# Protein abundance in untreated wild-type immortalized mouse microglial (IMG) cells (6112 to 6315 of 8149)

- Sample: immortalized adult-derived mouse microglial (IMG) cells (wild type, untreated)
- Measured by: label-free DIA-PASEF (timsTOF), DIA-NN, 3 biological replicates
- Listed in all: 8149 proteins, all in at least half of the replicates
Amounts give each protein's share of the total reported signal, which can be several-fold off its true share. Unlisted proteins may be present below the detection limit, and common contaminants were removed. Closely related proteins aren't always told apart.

| Rank | Gene | Accession | Protein name | Abundance (ppm) | Seen in |
| --- | --- | --- | --- | --- | --- |
| 6112 | Cdk17 | Q8K0D0 | Cyclin-dependent kinase 17 | 14 | 3/3 |
| 6113 | Lats1 | Q8BYR2 | Serine/threonine-protein kinase LATS1 | 14 | 3/3 |
| 6114 | Cfap418 | Q3UJP5 | Cilia- and flagella-associated protein 418 | 14 | 3/3 |
| 6115 | Spty2d1 | Q68FG3 | Protein SPT2 homolog | 14 | 3/3 |
| 6116 | Iap | P03975 | IgE-binding protein | 14 | 3/3 |
| 6117 | Slc30a5 | Q8R4H9 | Proton-coupled zinc antiporter SLC30A5 | 14 | 3/3 |
| 6118 | Mtfmt | Q9D799 | Methionyl-tRNA formyltransferase, mitochondrial | 14 | 3/3 |
| 6119 | Rnpc3 | Q3UZ01 | RNA-binding region-containing protein 3 | 14 | 3/3 |
| 6120 | Ndufaf4 | Q9D1H6 | NADH dehydrogenase [ubiquinone] 1 alpha subcomplex assembly factor 4 | 14 | 3/3 |
| 6121 | Kansl2 | Q8BQR4 | KAT8 regulatory NSL complex subunit 2 | 14 | 3/3 |
| 6122 | Kat8 | Q9D1P2 | Histone acetyltransferase KAT8 | 14 | 3/3 |
| 6123 | Hmbox1 | Q8BJA3 | Homeobox-containing protein 1 | 14 | 3/3 |
| 6124 | Coq8a | Q60936 | Atypical kinase COQ8A, mitochondrial | 14 | 3/3 |
| 6125 | Pmm1 | O35621 | Phosphomannomutase 1 | 13 | 3/3 |
| 6126 | Prmt6 | Q6NZB1 | Protein arginine N-methyltransferase 6 | 13 | 3/3 |
| 6127 | Chmp6 | P0C0A3 | Charged multivesicular body protein 6 | 13 | 3/3 |
| 6128 | Cox11 | Q6P8I6 | Cytochrome c oxidase assembly protein COX11, mitochondrial | 13 | 3/3 |
| 6129 | Nab1 | Q61122 | NGFI-A-binding protein 1 | 13 | 3/3 |
| 6130 | Snapin | Q9Z266 | SNARE-associated protein Snapin | 13 | 3/3 |
| 6131 | Slc25a16 | Q8C0K5 | Solute carrier family 25 member 16 | 13 | 3/3 |
| 6132 | Usp45 | Q8K387 | Ubiquitin carboxyl-terminal hydrolase 45 | 13 | 3/3 |
| 6133 | Wdr44 | Q6NVE8 | WD repeat-containing protein 44 | 13 | 3/3 |
| 6134 | Cep131 | Q62036 | Centrosomal protein of 131 kDa | 13 | 3/3 |
| 6135 | Pde4a | O89084 | 3',5'-cyclic-AMP phosphodiesterase 4A | 13 | 3/3 |
| 6136 | Lrrc8c | Q8R502 | Volume-regulated anion channel subunit LRRC8C | 13 | 3/3 |
| 6137 | Ubn1 | Q4G0F8 | Ubinuclein-1 | 13 | 3/3 |
| 6138 | Prelid3b | Q9CYY7 | PRELI domain containing protein 3B | 13 | 3/3 |
| 6139 | Arid4a | F8VPQ2 | AT-rich interactive domain-containing protein 4A | 13 | 3/3 |
| 6140 | Dhx40 | Q6PE54 | Probable ATP-dependent RNA helicase DHX40 | 13 | 3/3 |
| 6141 | Ubtd1 | Q91WB7 | Ubiquitin domain-containing protein 1 | 13 | 3/3 |
| 6142 | Mapda | Q80SY6 | N6-Methyl-AMP deaminase | 13 | 3/3 |
| 6143 | Klhl11 | Q8CE33 | Kelch-like protein 11 | 13 | 3/3 |
| 6144 | Dhx57 | Q6P5D3 | Putative ATP-dependent RNA helicase DHX57 | 13 | 3/3 |
| 6145 | Nsrp1 | Q5NCR9 | Nuclear speckle splicing regulatory protein 1 | 13 | 3/3 |
| 6146 | Kifc3 | O35231 | Kinesin-like protein KIFC3 | 13 | 3/3 |
| 6147 | Pol | P10400 | Retrovirus-related Pol polyprotein | 13 | 3/3 |
| 6148 | Sorl1 | O88307 | Sortilin-related receptor | 13 | 3/3 |
| 6149 | Ash1l | Q99MY8 | Histone-lysine N-methyltransferase ASH1L | 13 | 3/3 |
| 6150 | Fbxl8 | Q8CIG9 | F-box/LRR-repeat protein 8 | 13 | 3/3 |
| 6151 | Gdpgp1 | Q3TLS3 | GDP-D-glucose phosphorylase 1 | 13 | 3/3 |
| 6152 | Egln1 | Q91YE3 | Egl nine homolog 1 | 13 | 3/3 |
| 6153 | Bub1b | Q9Z1S0 | Mitotic checkpoint serine/threonine-protein kinase BUB1 beta | 13 | 3/3 |
| 6154 | Ubac1 | Q8VDI7 | Ubiquitin-associated domain-containing protein 1 | 13 | 3/3 |
| 6155 | Usp30 | Q3UN04 | Ubiquitin carboxyl-terminal hydrolase 30 | 13 | 3/3 |
| 6156 | Lacc1 | Q8BZT9 | Purine nucleoside phosphorylase LACC1 | 13 | 3/3 |
| 6157 | Ccdc90b | Q8C3X2 | Coiled-coil domain-containing protein 90B, mitochondrial | 13 | 3/3 |
| 6158 | Rapgef1 | A0A5F8MPI9 | Rap guanine nucleotide exchange factor (GEF) 1 | 13 | 3/3 |
| 6159 | Alkbh7 | Q9D6Z0 | Alpha-ketoglutarate-dependent dioxygenase alkB homolog 7, mitochondrial | 13 | 3/3 |
| 6160 | Furin | P23188 | Furin | 13 | 3/3 |
| 6161 | F13a1 | Q8BH61 | Coagulation factor XIII A chain | 13 | 3/3 |
| 6162 | Traf3ip3 | Q8C0G2 | TRAF3-interacting JNK-activating modulator | 13 | 3/3 |
| 6163 | Plpp3 | Q99JY8 | Phospholipid phosphatase 3 | 13 | 3/3 |
| 6164 | Mutyh | Q99P21 | Adenine DNA glycosylase | 13 | 3/3 |
| 6165 | Sh2b1 | Q91ZM2 | SH2B adapter protein 1 | 13 | 3/3 |
| 6166 | Kyat1 | Q8BTY1 | Kynurenine--oxoglutarate transaminase 1 | 13 | 3/3 |
| 6167 | Snx16 | Q8C080 | Sorting nexin-16 | 13 | 3/3 |
| 6168 | Kdm4c | Q8VCD7 | Lysine-specific demethylase 4C | 13 | 3/3 |
| 6169 | 1700017B05Rik | A0A1L1SUR6 | RIKEN cDNA 1700017B05 gene | 13 | 3/3 |
| 6170 | Atg10 | Q8R1P4 | Ubiquitin-like-conjugating enzyme ATG10 | 13 | 3/3 |
| 6171 | Pdss2 | Q33DR3 | All trans-polyprenyl-diphosphate synthase PDSS2 | 13 | 3/3 |
| 6172 | Crtc2 | Q3U182 | CREB-regulated transcription coactivator 2 | 13 | 3/3 |
| 6173 | Sh2b3 | O09039 | SH2B adapter protein 3 | 13 | 3/3 |
| 6174 | Znf710 | Q3U288 | Zinc finger protein 710 | 13 | 3/3 |
| 6175 | Paat | Q9D2Q3 | ATPase PAAT | 13 | 3/3 |
| 6176 | Unk | Q8BL48 | RING finger protein unkempt homolog | 13 | 3/3 |
| 6177 | Zmiz2 | Q8CIE2 | Zinc finger MIZ domain-containing protein 2 | 13 | 3/3 |
| 6178 | Pex2 | Q91YZ5 | Peroxin-2 | 13 | 3/3 |
| 6179 | Dusp11 | Q6NXK5 | RNA/RNP complex-1-interacting phosphatase | 13 | 3/3 |
| 6180 | Cd300ld3 | Q6SJQ5 | CMRF35-like molecule 3 | 13 | 3/3 |
| 6181 | Ndrg2 | Q9QYG0 | Protein NDRG2 | 13 | 3/3 |
| 6182 | Sergef | Q80YD6 | Secretion-regulating guanine nucleotide exchange factor | 13 | 3/3 |
| 6183 | Mvk | Q9R008 | Mevalonate kinase | 13 | 3/3 |
| 6184 | St14 | P56677 | Suppressor of tumorigenicity 14 protein homolog | 13 | 3/3 |
| 6185 | Tstd2 | Q3U269 | Thiosulfate sulfurtransferase/rhodanese-like domain-containing protein 2 | 13 | 3/3 |
| 6186 | Rsad1 | Q5SUV1 | Radical S-adenosyl methionine domain-containing protein 1, mitochondrial | 13 | 3/3 |
| 6187 | Ganc | Q8BVW0 | Neutral alpha-glucosidase C | 13 | 3/3 |
| 6188 | Rmdn2 | Q8BSE0 | Regulator of microtubule dynamics protein 2 | 13 | 3/3 |
| 6189 | Zbtb7a | O88939 | Zinc finger and BTB domain-containing protein 7A | 13 | 3/3 |
| 6190 | Kmt2a | P55200 | Histone-lysine N-methyltransferase 2A | 13 | 3/3 |
| 6191 | Sephs2 | P97364 | Selenide, water dikinase 2 | 13 | 3/3 |
| 6192 | Wrnip1 | Q91XU0 | ATPase WRNIP1 | 13 | 3/3 |
| 6193 | Tusc3 | Q8BTV1 | Dolichyl-diphosphooligosaccharide--protein glycosyltransferase subunit TUSC3 | 13 | 3/3 |
| 6194 | Ddi1 | Q9DAF3 | Protein DDI1 homolog 1 | 13 | 3/3 |
| 6195 | Ube3d | Q8BX13 | E3 ubiquitin-protein ligase E3D | 13 | 3/3 |
| 6196 | Pask | Q8CEE6 | PAS domain-containing serine/threonine-protein kinase | 13 | 3/3 |
| 6197 | Senp7 | Q8BUH8 | Sentrin-specific protease 7 | 13 | 3/3 |
| 6198 | Nf2 | P46662 | Merlin | 13 | 3/3 |
| 6199 | Fgfr1op2 | Q9CRA9 | FGFR1 oncogene partner 2 homolog | 13 | 3/3 |
| 6200 | Brf1 | Q8CFK2 | Transcription factor IIIB 90 kDa subunit | 13 | 3/3 |
| 6201 | Tspan14 | Q8QZY6 | Tetraspanin-14 | 13 | 3/3 |
| 6202 | Tafazzin | Q91WF0 | Tafazzin | 13 | 3/3 |
| 6203 | Brca1 | P48754 | Breast cancer type 1 susceptibility protein homolog | 13 | 3/3 |
| 6204 | Erg28 | Q9ERY9 | Ergosterol biosynthetic protein 28 homolog | 13 | 3/3 |
| 6205 | Lztr1 | Q9CQ33 | Leucine-zipper-like transcriptional regulator 1 | 13 | 3/3 |
| 6206 | Ei24 | Q61070 | Etoposide-induced protein 2.4 | 13 | 3/3 |
| 6207 | Prodh | Q9WU79 | Proline dehydrogenase 1, mitochondrial | 13 | 3/3 |
| 6208 | Polr2j | O08740 | DNA-directed RNA polymerase II subunit RPB11 | 13 | 3/3 |
| 6209 | Dop1a | Q8BL99 | Protein DOP1A | 13 | 3/3 |
| 6210 | Rad54l2 | Q99NG0 | Helicase ARIP4 | 13 | 3/3 |
| 6211 | Polr3k | Q9CQZ7 | DNA-directed RNA polymerase III subunit RPC10 | 13 | 3/3 |
| 6212 | Cda | P56389 | Cytidine deaminase | 13 | 3/3 |
| 6213 | Rfx5 | Q9JL61 | DNA-binding protein Rfx5 | 13 | 3/3 |
| 6214 | Slc26a11 | Q80ZD3 | Sodium-independent sulfate anion transporter | 13 | 3/3 |
| 6215 | St6galnac5 | Q9QYJ1 | Alpha-N-acetylgalactosaminide alpha-2,6-sialyltransferase 5 | 13 | 3/3 |
| 6216 | Ncoa1 | P70365 | Nuclear receptor coactivator 1 | 13 | 3/3 |
| 6217 | Tex2 | Q6ZPJ0 | Testis-expressed protein 2 | 13 | 3/3 |
| 6218 | Slc9a7 | Q8BLV3 | Sodium/hydrogen exchanger 7 | 13 | 3/3 |
| 6219 | Tmppe | D3Z286 | Transmembrane protein with metallophosphoesterase domain | 13 | 3/3 |
| 6220 | Dusp9 | Q7TNL7 | Dual specificity protein phosphatase | 13 | 3/3 |
| 6221 | Dgkh | D3YXJ0 | Diacylglycerol kinase eta | 13 | 3/3 |
| 6222 | Tnfsf9 | P41274 | Tumor necrosis factor ligand superfamily member 9 | 13 | 3/3 |
| 6223 | Tspan13 | Q9D8C2 | Tetraspanin-13 | 13 | 3/3 |
| 6224 | C2cd6 | A0A5F8MPU3 | Cation channel sperm-associated targeting subunit tau | 13 | 2/3 |
| 6225 | Fam234b | Q8BYI8 | Protein FAM234B | 13 | 3/3 |
| 6226 | Lcor | A0A571BE94 | Ligand-dependent corepressor | 13 | 3/3 |
| 6227 | Pgghg | Q8BP56 | Protein-glucosylgalactosylhydroxylysine glucosidase | 13 | 3/3 |
| 6228 | Hpdl | Q8K248 | 4-hydroxyphenylpyruvate dioxygenase-like protein | 13 | 3/3 |
| 6229 | Cdkn2aipnl | Q9D211 | CDKN2AIP N-terminal-like protein | 13 | 3/3 |
| 6230 | Prdm2 | A2A7B5 | PR domain-containing 2, with ZNF domain | 13 | 3/3 |
| 6231 | Kiaa0319l | Q8K135 | Dyslexia-associated protein KIAA0319-like protein | 13 | 3/3 |
| 6232 | 2700062C07Rik | A0A3Q4EGR9 | RIKEN cDNA 2700062C07 gene | 13 | 3/3 |
| 6233 | Setd6 | Q9CWY3 | N-lysine methyltransferase SETD6 | 13 | 3/3 |
| 6234 | R3hdm2 | Q80TM6 | R3H domain-containing protein 2 | 13 | 3/3 |
| 6235 | Rcbtb1 | Q6NXM2 | RCC1 and BTB domain-containing protein 1 | 13 | 3/3 |
| 6236 | Cenpm | Q9CQA0 | Centromere protein M | 13 | 3/3 |
| 6237 | Arsa | P50428 | Arylsulfatase A | 13 | 3/3 |
| 6238 | Mettl6 | Q8BVH9 | tRNA N(3)-cytidine methyltransferase METTL6 | 13 | 3/3 |
| 6239 | Dph3 | Q8K0W9 | Diphthamide biosynthesis protein 3 | 13 | 3/3 |
| 6240 | Klhl24 | Q8BRG6 | Kelch-like protein 24 | 13 | 3/3 |
| 6241 | Twnk | Q8CIW5 | Twinkle mtDNA helicase | 13 | 3/3 |
| 6242 | Luzp1 | Q8R4U7 | Leucine zipper protein 1 | 13 | 3/3 |
| 6243 | Slc25a15 | Q9WVD5 | Mitochondrial ornithine transporter 1 | 13 | 3/3 |
| 6244 | Cd109 | Q8R422 | CD109 antigen | 13 | 3/3 |
| 6245 | Znrf1 | Q91V17 | E3 ubiquitin-protein ligase ZNRF1 | 13 | 3/3 |
| 6246 | Dusp19 | Q99N12 | Dual specificity phosphatase 19 | 13 | 3/3 |
| 6247 | Nudt4 | Q8R2U6 | Diphosphoinositol polyphosphate phosphohydrolase 2 | 13 | 3/3 |
| 6248 | Gmeb1 | Q9JL60 | Glucocorticoid modulatory element-binding protein 1 | 13 | 3/3 |
| 6249 | Ifih1 | Q8R5F7 | Interferon-induced helicase C domain-containing protein 1 | 13 | 3/3 |
| 6250 | Sp100 | O35892 | Nuclear autoantigen Sp-100 | 13 | 3/3 |
| 6251 | Ggta1 | P23336 | N-acetyllactosaminide alpha-1,3-galactosyltransferase | 13 | 3/3 |
| 6252 | Napepld | Q8BH82 | N-acyl-phosphatidylethanolamine-hydrolyzing phospholipase D | 13 | 3/3 |
| 6253 | Xrcc4 | Q924T3 | DNA repair protein XRCC4 | 13 | 3/3 |
| 6254 | Abcb1a | P21447 | ATP-dependent translocase ABCB1 | 13 | 3/3 |
| 6255 | Dnajc25 | A2ALW5 | DnaJ homolog subfamily C member 25 | 13 | 3/3 |
| 6256 | Kifc5b | E9PUA5 | Kinesin-like protein | 13 | 3/3 |
| 6257 | Chst12 | Q99LL3 | Carbohydrate sulfotransferase 12 | 13 | 3/3 |
| 6258 | Suv39h2 | Q9EQQ0 | Histone-lysine N-methyltransferase SUV39H2 | 13 | 3/3 |
| 6259 | Paxip1 | Q6NZQ4 | PAX-interacting protein 1 | 13 | 3/3 |
| 6260 | Alas1 | Q8VC19 | 5-aminolevulinate synthase, non-specific, mitochondrial | 13 | 3/3 |
| 6261 | Ctif | Q6PEE2 | CBP80/20-dependent translation initiation factor | 13 | 3/3 |
| 6262 | Txlng | Q8BHN1 | Gamma-taxilin | 13 | 3/3 |
| 6263 | Zfp809 | G3X9G7 | Zinc finger protein 809 | 13 | 3/3 |
| 6264 | Ddx11 | Q6AXC6 | ATP-dependent DNA helicase DDX11 | 13 | 3/3 |
| 6265 | Slfn2 | Q9Z0I6 | Schlafen family member 2 | 13 | 3/3 |
| 6266 | Zdhhc5 | Q8VDZ4 | Palmitoyltransferase ZDHHC5 | 13 | 3/3 |
| 6267 | Psmc3ip | O35047 | Homologous-pairing protein 2 homolog | 13 | 3/3 |
| 6268 | Qpct | Q9CYK2 | Glutaminyl-peptide cyclotransferase | 13 | 3/3 |
| 6269 | N4bp1 | Q6A037 | NEDD4-binding protein 1 | 13 | 3/3 |
| 6270 | Fbxo30 | Q8BJL1 | F-box only protein 30 | 13 | 3/3 |
| 6271 | Gm29394 | H3BIW7 | Predicted gene 29394 | 13 | 3/3 |
| 6272 | Cramp1 | Q6PG95 | Protein cramped-like | 13 | 3/3 |
| 6273 | Ube2f | Q9CY34 | NEDD8-conjugating enzyme UBE2F | 13 | 3/3 |
| 6274 | Naaa | Q9D7V9 | N-acylethanolamine-hydrolyzing acid amidase | 13 | 3/3 |
| 6275 | Map3k15 | A2AQW0 | Mitogen-activated protein kinase kinase kinase 15 | 13 | 3/3 |
| 6276 | Rb1 | P13405 | Retinoblastoma-associated protein | 13 | 3/3 |
| 6277 | Mms22l | B1AUR6 | Protein MMS22-like | 13 | 3/3 |
| 6278 | Acss2 | Q9QXG4 | Acetyl-coenzyme A synthetase, cytoplasmic | 13 | 3/3 |
| 6279 | Atrip | Q8BMG1 | ATR-interacting protein | 13 | 3/3 |
| 6280 | Tab2 | Q99K90 | TGF-beta-activated kinase 1 and MAP3K7-binding protein 2 | 13 | 3/3 |
| 6281 | Zdhhc21 | Q9D270 | Palmitoyltransferase ZDHHC21 | 13 | 3/3 |
| 6282 | Mppe1 | Q80XL7 | Metallophosphoesterase 1 | 13 | 3/3 |
| 6283 | Irf2 | P23906 | Interferon regulatory factor 2 | 13 | 3/3 |
| 6284 | Dsp | E9Q557 | Desmoplakin | 13 | 3/3 |
| 6285 | Slc25a28 | Q8R0Z5 | Mitoferrin-2 | 13 | 3/3 |
| 6286 | Tp53 | P02340 | Cellular tumor antigen p53 | 13 | 3/3 |
| 6287 | Nde1 | Q9CZA6 | Nuclear distribution protein nudE homolog 1 | 13 | 3/3 |
| 6288 | Myh11 | O08638 | Myosin-11 | 12 | 3/3 |
| 6289 | Map4k5 | Q8BPM2 | Mitogen-activated protein kinase kinase kinase kinase 5 | 12 | 3/3 |
| 6290 | Gpr183 | Q3U6B2 | G-protein coupled receptor 183 | 12 | 3/3 |
| 6291 | Trmt13 | Q8BYH3 | tRNA:m(4)X modification enzyme TRM13 homolog | 12 | 3/3 |
| 6292 | Usp28 | Q5I043 | Ubiquitin carboxyl-terminal hydrolase 28 | 12 | 3/3 |
| 6293 | Ssh2 | Q5SW75 | Protein phosphatase Slingshot homolog 2 | 12 | 3/3 |
| 6294 | Dennd2a | Q8C4S8 | DENN domain-containing protein 2A | 12 | 3/3 |
| 6295 | Wdtc1 | Q80ZK9 | WD and tetratricopeptide repeats protein 1 | 12 | 3/3 |
| 6296 | Lipg | Q9WVG5 | Endothelial lipase | 12 | 3/3 |
| 6297 | Tmem260 | Q8BMD6 | Protein O-mannosyl-transferase TMEM260 | 12 | 3/3 |
| 6298 | Mug2 | P28666 | Murinoglobulin-2 | 12 | 3/3 |
| 6299 | Timmdc1 | Q8BUY5 | Complex I assembly factor TIMMDC1, mitochondrial | 12 | 3/3 |
| 6300 | Usb1 | Q91W78 | U6 snRNA phosphodiesterase 1 | 12 | 3/3 |
| 6301 | Eif2ak3 | Q9Z2B5 | Eukaryotic translation initiation factor 2-alpha kinase 3 | 12 | 3/3 |
| 6302 | Cd274 | Q9EP73 | Programmed cell death 1 ligand 1 | 12 | 3/3 |
| 6303 | Mterf4 | Q8BVN4 | Transcription termination factor 4, mitochondrial | 12 | 3/3 |
| 6304 | Ppp1r13l | Q5I1X5 | RelA-associated inhibitor | 12 | 3/3 |
| 6305 | Rgs3 | Q9DC04 | Regulator of G-protein signaling 3 | 12 | 3/3 |
| 6306 | Ino80e | D3Z3H0 | INO80 complex subunit E | 12 | 3/3 |
| 6307 | Polr3g | Q6NXY9 | DNA-directed RNA polymerase III subunit RPC7 | 12 | 3/3 |
| 6308 | Klhl25 | Q8R2P1 | Kelch-like protein 25 | 12 | 3/3 |
| 6309 | Cd99l2 | Q8BIF0 | CD99 antigen-like protein 2 | 12 | 3/3 |
| 6310 | Gk5 | Q8BX05 | Glycerol kinase 5 | 12 | 3/3 |
| 6311 | Tfcp2 | Q9ERA0 | Alpha-globin transcription factor CP2 | 12 | 3/3 |
| 6312 | Tlr4 | Q9QUK6 | Toll-like receptor 4 | 12 | 3/3 |
| 6313 | Yipf6 | Q8BR70 | Protein YIPF6 | 12 | 3/3 |
| 6314 | Mcrs1 | Q99L90 | Microspherule protein 1 | 12 | 3/3 |
| 6315 | Fam120b | Q6RI63 | Constitutive coactivator of peroxisome proliferator-activated receptor gamma | 12 | 3/3 |